Kryptolebias marmoratus XP_017281090.1 LOW QUALITY PROTEIN: complement C3-like

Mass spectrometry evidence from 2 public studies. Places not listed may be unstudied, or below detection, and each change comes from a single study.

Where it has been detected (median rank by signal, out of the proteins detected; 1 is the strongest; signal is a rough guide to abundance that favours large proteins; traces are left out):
- gonad	no. 43 of 370 (1 study)
- liver	no. 120 of 800 (1 study)
- brain	no. 290 of 810 (1 study)
- forebrain	no. 610 of 1200 (1 study)